# Protein numb homolog (NUMB), Gallus gallus

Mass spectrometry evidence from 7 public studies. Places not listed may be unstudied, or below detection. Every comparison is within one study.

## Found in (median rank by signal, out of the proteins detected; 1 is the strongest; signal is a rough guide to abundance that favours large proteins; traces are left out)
- embryonic fibroblasts	no. 990 of 2300 (1 study)
- liver	no. 1700 of 5300 (1 study)
- brain	no. 2000 of 6300 (1 study)
- chondrogenic micromass culture	no. 3000 of 5900 (1 study)
- bursa of Fabricius (Gallus gallus with Reticuloendotheliosis virus)	no. 3400 of 5600 (1 study)
- DT40 cells	no. 4000 of 6100 (1 study)

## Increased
- day 15 vs day 1 of chondrogenic culture, in chondrogenic micromass cultures from chicken embryonic limb bud chondroprogenitor cells: 1.6× (n=3)

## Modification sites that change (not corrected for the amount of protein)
- S408 phosphorylation (A0A1D5NU12): cold storage at 16 °C for 1 day vs fresh, in chicken embryos (blastoderm): 1.5× higher (n=3)
- S408 phosphorylation (A0A1D5NU12): 4 h incubation at 37.8 °C vs diapause, in chicken embryos (blastoderm): 1.3× higher (n=3)